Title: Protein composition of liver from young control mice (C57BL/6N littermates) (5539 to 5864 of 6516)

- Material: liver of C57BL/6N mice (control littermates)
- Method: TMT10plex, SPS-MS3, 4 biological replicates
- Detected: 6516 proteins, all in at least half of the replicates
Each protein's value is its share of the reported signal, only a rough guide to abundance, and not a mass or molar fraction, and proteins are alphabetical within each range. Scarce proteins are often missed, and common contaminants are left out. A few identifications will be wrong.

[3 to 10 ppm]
- UPF0688 protein C1orf174 homolog (A430005L14Rik)
- Acetoacetyl-CoA synthetase (Aacs)
- L-aminoadipate-semialdehyde dehydrogenase-phosphopantetheinyl transferase (Aasdhppt)
- ATP-dependent translocase ABCB1 (Abcb1a/Abcb1b)
- Protein ABHD18 (Abhd18)
- Long-chain-fatty-acid--CoA ligase 6 (Acsl6)
- Actin-related protein 5 (Actr5)
- ADP-dependent glucokinase (Adpgk)
- 1-acyl-sn-glycerol-3-phosphate acyltransferase epsilon (Agpat5)
- AMMECR1-like protein (Ammecr1l)
- AMP deaminase 3 (Ampd3)
- Ankyrin repeat domain-containing protein 27 (Ankrd27)
- Ankyrin repeat domain-containing protein 39 (Ankrd39)
- Anoctamin-10 (Ano10)
- Adenine nucleotide translocase lysine N-methyltransferase (Antkmt)
- Apolipoprotein L 7a (Apol7a)
- Rho guanine nucleotide exchange factor 37 (Arhgef37)
- E3 ubiquitin-protein ligase ARIH2 (Arih2)
- ADP-ribosylation factor-like protein 1 (Arl1)
- Putative Polycomb group protein ASXL2 (Asxl2)
- Cyclic AMP-dependent transcription factor ATF-2 (Atf2)
- V-type proton ATPase subunit S1 (Atp6ap1)
- Probable phospholipid-transporting ATPase IIB (Atp9b)
- BCL-6 corepressor (Bcor)
- Biogenesis of lysosome-related organelles complex 1 subunit 3 (Bloc1s3)
- Golgin-45 (Blzf1)
- Lys-63-specific deubiquitinase BRCC36 (Brcc3)
- Bromodomain-containing protein 9 (Brd9)
- Mitotic checkpoint serine/threonine-protein kinase BUB1 beta (Bub1b)
- Calcineurin-binding protein cabin-1 (Cabin1)
- Calmodulin-regulated spectrin-associated protein 1 (Camsap1)
- Calpain-15 (Capn15)
- Calpain-7 (Capn7)
- E3 SUMO-protein ligase CBX4 (Cbx4)
- Coiled-coil domain containing 28A (Ccdc28a)
- Coiled-coil domain-containing protein 88B (Ccdc88b)
- Cyclin-Y (Ccny)
- Codanin-1 (Cdan1)
- Cell division cycle protein 20 homolog (Cdc20)
- Cyclin-dependent kinase 2-associated protein 1 (Cdk2ap1/Cdk2ap2)
- Rab proteins geranylgeranyltransferase component A 1 (Chm/Chml)
- Carbohydrate sulfotransferase 15 (Chst15)
- Cyclin-dependent kinases regulatory subunit 1 (Cks1b)
- H(+)/Cl(-) exchange transporter 5 (Clcn5)
- Bis(monoacylglycero)phosphate synthase CLN5 (Cln5)
- Collagen alpha-1(XXVIII) chain (Col28a1)
- Collagen alpha-1(IX) chain (Col9a1)
- Cartilage oligomeric matrix protein (Comp)
- Copine-2 (Cpne2)
- CREB-regulated transcription coactivator 1 (Crtc1)
- Casein kinase I isoform gamma-2 (Csnk1g2/Csnk1g3/Csnk1g1)
- Beta-catenin-interacting protein 1 (Ctnnbip1)
- Chymotrypsinogen B (Ctrb1)
- Ubiquitin carboxyl-terminal hydrolase CYLD (Cyld)
- Cytochrome P450 CYP4F13 (Cyp4f13)
- Leukotriene-B4 omega-hydroxylase 3 (Cyp4f14)
- Cytochrome P450 7A1 (Cyp7a1)
- Cytohesin-1 (Cyth1)
- Death domain-associated protein 6 (Daxx)
- DDB1- and CUL4-associated factor 1 (Dcaf1)
- DDB1- and CUL4-associated factor 7 (Dcaf7)
- DENN domain-containing protein 1B (Dennd1b)
- Protein DENND6A (Dennd6a)
- Decreased expression in renal and prostate cancer protein (Derpc)
- Diacylglycerol O-acyltransferase 1 (Dgat1)
- DEAH (Asp-Glu-Ala-His) box polypeptide 37 (Dhx37)
- Dimethyladenosine transferase (Dimt1)
- Dynein axonemal assembly factor 10 (Dnaaf10)
- DnaJ homolog subfamily C member 17 (Dnajc17)
- Zinc finger protein DPF3 (Dpf3)
- Diphthine methyltransferase (Dph7)
- Probable E3 ubiquitin-protein ligase DTX2 (Dtx2)
- tRNA-dihydrouridine(20) synthase [NAD(P)+]-like (Dus2)
- Transcription factor E2F4 (E2f4)
- Pro-epidermal growth factor (Egf)
- BRCA2-interacting transcriptional repressor EMSY (Emsy)
- Ectopic P granules protein 5 homolog (Epg5)
- Endoplasmic reticulum metallopeptidase 1 (Ermp1)
- Envoplakin (Evpl)
- Exocyst complex component 3-like 2 (Exoc3l2)
- Exophilin-5 (Exph5)
- 40-kDa huntingtin-associated protein (F8a1)
- Fatty acid desaturase 6 (Fads6)
- Protein FAM168A (Fam168a)
- Tumor necrosis factor receptor superfamily member 6 (Fas)
- Fibrosin-like 1 (Fbrsl1)
- F-box only protein 30 (Fbxo30)
- F-box only protein 42 (Fbxo42)
- Tyrosine-protein kinase Fes/Fps (Fes)
- Fasciculation and elongation protein zeta-2 (Fez2)
- Fibroleukin (Fgl2)
- Fibromodulin (Fmod)
- Protein farnesyltransferase/geranylgeranyltransferase type-1 subunit alpha (Fnta)
- Forkhead box protein O3 (Foxo3)
- GDP-fucose protein O-fucosyltransferase 4 (Fut11)
- Transcription factor GATA-4 (Gata4)
- Gem-associated protein 5 (Gemin5)
- Geranylgeranyl pyrophosphate synthase (Ggps1)
- GTPase IMAP family member 8 (Gimap8)
- DNA replication complex GINS protein SLD5 (Gins4)
- GDP-mannose 4,6 dehydratase (Gmds)
- EKC/KEOPS complex subunit GON7 (Gon7)
- Glycerol-3-phosphate acyltransferase 3 (Gpat3)
- G patch domain-containing protein 2 (Gpatch2)
- Vasculin (Gpbp1)
- Vasculin-like protein 1 (Gpbp1l1)
- Glypican-6 (Gpc6)
- GPN-loop GTPase 1 (Gpn1)
- GRB2-related adapter protein (Grap)
- Progranulin (Grn)
- GDNF-inducible zinc finger protein 1 (Gzf1)
- Factor VII-activating protease (Habp2)
- Hyaluronan and proteoglycan link protein 1 (Hapln1)
- HAUS augmin-like complex subunit 5 (Haus5)
- HAUS augmin-like complex, subunit 6 (Haus6)
- Host cell factor 2 (Hcfc2)
- Histone deacetylase 7 (Hdac7)
- HEAT repeat-containing protein 3 (Heatr3)
- Hdc homolog, cell cycle regulator (Heca)
- Heparan-alpha-glucosaminide N-acetyltransferase (Hgsnat)
- Hexokinase-3 (Hk3)
- Homeobox-containing protein 1 (Hmbox1)
- 3-keto-steroid reductase/17-beta-hydroxysteroid dehydrogenase 7 (Hsd17b7)
- Interferon activated gene 207 (Ifi207)
- Interferon-induced protein with tetratricopeptide repeats 2 (Ifit2)
- Intraflagellar transport protein 74 homolog (Ift74)
- Insulin-like growth factor-binding protein 1 (Igfbp1)
- Immunoglobulin kappa variable 8-28 (Igkv8-28)
- Protein IMPACT (Impact)
- Inhibitor of growth protein 2 (Ing2)
- SOSS complex subunit C (Inip)
- Integrin alpha-IIb (Itga2b)
- Integrin alpha-3 (Itga3)
- Inositol-trisphosphate 3-kinase A (Itpka)
- KAT8 regulatory NSL complex subunit 1 (Kansl1)
- Uncharacterized protein KIAA2013 (Kiaa2013)
- Kinesin-like protein KIF11 (Kif11)
- Kinesin-like protein KIF2C (Kif2c)
- Kelch-like protein 21 (Klhl21)
- Leukocyte receptor cluster member 1 homolog (Leng1)
- Lipase maturation factor 2 (Lmf2)
- Endoplasmic reticulum junction formation protein lunapark (Lnpk)
- Mitogen-activated protein kinase kinase kinase 2 (Map3k2)
- Mitogen-activated protein kinase kinase kinase 20 (Map3k20)
- Matrilin-1 (Matn1)
- Germinal-center associated nuclear protein (Mcm3ap)
- Mediator of RNA polymerase II transcription subunit 17 (Med17)
- Mediator of RNA polymerase II transcription subunit 29 (Med29)
- eEF1A lysine and N-terminal methyltransferase (Mettl13)
- Ribosome assembly protein METTL17, mitochondrial (Mettl17)
- Sucrase-isomaltase, intestinal (Mgam)
- DNA mismatch repair protein Mlh1 (Mlh1)
- Target of rapamycin complex subunit LST8 (Mlst8)
- Max-binding protein MNT (Mnt)
- Small ribosomal subunit protein uS14m (Mrps14)
- Male-specific lethal 1 homolog (Msl1)
- Protein misato homolog 1 (Msto1)
- Transcription termination factor 4, mitochondrial (Mterf4)
- Methenyltetrahydrofolate synthase domain-containing protein (Mthfsd)
- Peptide chain release factor 1-like, mitochondrial (Mtrf1l)
- Murinoglobulin-2 (Mug2)
- Napsin-A (Napsa)
- Negative regulator of P-body association (Nbdy)
- Neurobeachin (Nbea)
- Neurobeachin like 1 (Nbeal1)
- Ncbp2 antisense 2 (head to head) (Ncbp2as2)
- Neurochondrin (Ncdn)
- Nucleoporin NDC1 (Ndc1)
- Nectin-3 (Nectin3)
- Serine/threonine-protein kinase Nek1 (Nek1)
- Negative elongation factor D (Nelfcd)
- Nucleolus and neural progenitor protein (Nepro)
- Nuclear factor of activated T-cells 5 (Nfat5)
- Nuclear transcription factor, X-box binding-like 1 (Nfxl1)
- NKAP domain containing 1 (Nkapd1)
- NF-kappa-B inhibitor-interacting Ras-like protein 2 (Nkiras2)
- Nicotinamide N-methyltransferase (Nnmt)
- Nucleolar complex protein 3 homolog (Noc3l)
- Nucleolar protein 11 (Nol11)
- Neurogenic locus notch homolog protein 1 (Notch1)
- Nuclear receptor subfamily 2 group C member 2 (Nr2c2)
- Nuclear receptor-binding protein 2 (Nrbp2)
- 5'-nucleotidase domain-containing protein 3 (Nt5dc3)
- Oxidized purine nucleoside triphosphate hydrolase (Nudt1)
- Outer dense fiber protein 2 (Odf2)
- 2-oxoglutarate and iron-dependent oxygenase domain-containing protein 3 (Ogfod3)
- Olfactomedin-like protein 3 (Olfml3)
- OTU domain-containing protein 3 (Otud3)
- Putative monooxygenase p33MONOX (P33monox)
- PAXIP1-associated glutamate-rich protein 1A (Pagr1a)
- PCNA-associated factor (Pclaf)
- 2',5'-phosphodiesterase 12 (Pde12)
- High affinity cAMP-specific and IBMX-insensitive 3',5'-cyclic phosphodiesterase 8A (Pde8a)
- PDZ and LIM domain protein 2 (Pdlim2)
- Geranylgeranyl transferase type-1 subunit beta (Pggt1b)
- PH-interacting protein (Phip)
- GPI-anchor transamidase (Pigk)
- GPI-anchor transamidase component PIGS (Pigs)
- Phosphatidylinositol 5-phosphate 4-kinase type-2 alpha (Pip4k2a)
- Phosphatidylinositol 5-phosphate 4-kinase type-2 gamma (Pip4k2c)
- Polycystin-2 (Pkd2)
- Phosphoinositide phospholipase C (Plcb4)
- 1-phosphatidylinositol 4,5-bisphosphate phosphodiesterase gamma-2 (Plcg2)
- Pleckstrin homology domain containing, family G (with RhoGef domain) member 1 (Plekhg1)
- Pleckstrin homology domain-containing family M member 1 (Plekhm1)
- Plasminogen receptor (KT) (Plgrkt)
- Patatin-like phospholipase domain-containing protein 7 (Pnpla7)
- DNA-directed RNA polymerase I subunit RPA12 (Polr1h)
- DNA-directed RNA polymerases I, II, and III subunit RPABC3 (Polr2h)
- DNA-directed RNA polymerase II subunit RPB9 (Polr2i)
- DNA-directed RNA polymerase III subunit RPC4 (Polr3d)
- DNA-directed RNA polymerase III subunit RPC6 (Polr3f)
- POU domain, class 2, transcription factor 1 (Pou2f1)
- Serine/threonine-protein phosphatase PP1-gamma catalytic subunit (Ppp1cc)
- Protein phosphatase 1 regulatory subunit 37 (Ppp1r37)
- Protein phosphatase 1 regulatory subunit 3F (Ppp1r3f)
- PR domain zinc finger protein 10 (Prdm10)
- Proteoglycan 4 (Prg4)
- Protein kinase C epsilon type (Prkce)
- Pre-mRNA-processing factor 39 (Prpf39)
- L-seryl-tRNA(Sec) kinase (Pstk)
- Tyrosine-protein phosphatase non-receptor type 2 (Ptpn2)
- Tyrosine-protein phosphatase non-receptor type 3 (Ptpn3)
- Receptor-type tyrosine-protein phosphatase eta (Ptprj)
- Pseudouridylate synthase 7 homolog (Pus7)
- Glutaredoxin-like protein C5orf63 homolog (Q9CWB7)
- Rab11 family-interacting protein 2 (Rab11fip2)
- Ras-specific guanine nucleotide-releasing factor RalGPS2 (Ralgps2)
- Ras association domain-containing protein 3 (Rassf3)
- Putative RNA-binding protein 15B (Rbm15b)
- Receptor expression-enhancing protein 3 (Reep3)
- RELT-like protein 1 (Rell1)
- Chaperone Ric-8A (Ric8a)
- Serine/threonine-protein kinase RIO1 (Riok1)
- Serine/threonine-protein kinase RIO3 (Riok3)
- Receptor-interacting serine/threonine-protein kinase 2 (Ripk2)
- E3 ubiquitin-protein ligase RMND5A (Rmnd5a)
- E3 ubiquitin-protein ligase RNF126 (Rnf126)
- E3 ubiquitin-protein ligase RNF169 (Rnf169)
- Roundabout homolog 2 (Robo2)
- Pseudouridylate synthase RPUSD4, mitochondrial (Rpusd4)
- Secretory carrier-associated membrane protein 2 (Scamp2)
- Secretory carrier-associated membrane protein 4 (Scamp4)
- Short coiled-coil protein (Scoc)
- Selenoprotein K (Selenok)
- Histone-lysine N-methyltransferase SETD1B (Setd1b)
- SAGA-associated factor 29 (Sgf29)
- Electrogenic sodium bicarbonate cotransporter 1 (Slc4a4)
- Mothers against decapentaplegic homolog 2 (Smad2)
- SWI/SNF-related matrix-associated actin-dependent regulator of chromatin subfamily A-like protein 1 (Smarcal1)
- SWI/SNF-related matrix-associated actin-dependent regulator of chromatin subfamily B member 1 (Smarcb1)
- Survival motor neuron protein (Smn1)
- E3 ubiquitin-protein ligase SMURF2 (Smurf2)
- Protein-lysine N-trimethyltransferase SMYD5 (Smyd5)
- Sorting nexin-24 (Snx24)
- Sorting nexin-30 (Snx30)
- Sorting nexin-33 (Snx33)
- Sorting nexin-8 (Snx8)
- Serine palmitoyltransferase 2 (Sptlc2)
- Serum response factor (Srf)
- Serum response factor-binding protein 1 (Srfbp1)
- Transcription factor SPT20 homolog (Supt20h)
- TGF-beta-activated kinase 1 and MAP3K7-binding protein 3 (Tab3)
- Transcriptional adaptor 2B (Tada2b)
- Serine/threonine-protein kinase TAO2 (Taok2)
- Antigen peptide transporter 1 (Tap1)
- TBC1 domain family member 10B (Tbc1d10b)
- Transducin beta-like protein 3 (Tbl3)
- T-complex protein 11-like protein 2 (Tcp11l2)
- Tyrosyl-DNA phosphodiesterase 2 (Tdp2)
- Terminal nucleotidyltransferase 4B (Tent4b)
- Transcription factor E3 (Tfe3)
- Transforming growth factor beta-1 proprotein (Tgfb1)
- Transforming growth factor beta-2 proprotein (Tgfb2)
- Thrombomodulin (Thbd)
- Thrombospondin-2 (Thbs2)
- Cytotoxic granule associated RNA binding protein TIA1 (Tia1)
- Serine/threonine-protein kinase tousled-like 1 (Tlk1)
- Transmembrane 9 superfamily member 1 (Tm9sf1)
- Transmembrane emp24 domain-containing protein 2 (Tmed2)
- Transmembrane protein 135 (Tmem135)
- Transmembrane protein 201 (Tmem201)
- Transmembrane protein 245 (Tmem245)
- Thymosin beta (Tmsb15b1)
- Tumor necrosis factor alpha-induced protein 2 (Tnfaip2)
- E3 ubiquitin-protein ligase Topors (Topors)
- EKC/KEOPS complex subunit Tprkb (Tprkb)
- TNF receptor-associated factor 2 (Traf2)
- Trafficking protein particle complex subunit 5 (Trappc5)
- Three-prime repair exonuclease 1 (Trex1)
- Tripartite motif-containing protein 44 (Trim44)
- E3 ubiquitin-protein ligase TRIM65 (Trim65)
- Tumor protein p53-inducible protein 11 (Trp53i11)
- tRNA 2'-phosphotransferase 1 (Trpt1)
- Transformation/transcription domain-associated protein (Trrap)
- Pseudouridylate synthase TRUB2, mitochondrial (Trub2)
- Tubulin beta-4A chain (Tubb4a)
- Gamma-tubulin complex component 6 (Tubgcp6)
- Twinkle mtDNA helicase (Twnk)
- E3 ubiquitin-protein ligase UBR2 (Ubr2)
- UBX domain-containing protein 4 (Ubxn4)
- Ufm1-specific protease 2 (Ufsp2)
- Uridine phosphorylase 2 (Upp2)
- Ubiquitin carboxyl-terminal hydrolase 30 (Usp30)
- Ubiquitin carboxyl-terminal hydrolase 45 (Usp45)
- U3 small nucleolar RNA-associated protein 15 homolog (Utp15)
- U3 small nucleolar RNA-associated protein 6 homolog (Utp6)
- Vascular endothelial zinc finger 1 (Vezf1)
- Intermembrane lipid transfer protein VPS13B (Vps13b)
- Vam6/Vps39-like protein (Vps39)
- Vacuolar protein sorting-associated protein 8 homolog (Vps8)
- GATOR2 complex protein WDR59 (Wdr59)
- WD repeat domain-containing protein 83 (Wdr83)
- DNA repair protein complementing XP-A cells homolog (Xpa)
- Exportin-5 (Xpo5)
- YTH domain-containing family protein 1 (Ythdf1)
- Zinc finger and BTB domain-containing protein 1 (Zbtb1)
- Zinc finger and BTB domain-containing protein 14 (Zbtb14)
- Zinc finger CCCH domain-containing protein 8 (Zc3h8)
- Palmitoyltransferase ZDHHC5 (Zdhhc5)
- Zinc finger protein 185 (Zfp185)
- Zinc finger protein ZFPM2 (Zfpm2)
- Zinc finger FYVE domain-containing protein (Zfyve9)
- Zinc finger protein 346 (Znf346)
- Zinc finger protein 568 (Znf568)
- Zinc finger protein 629 (Znf629)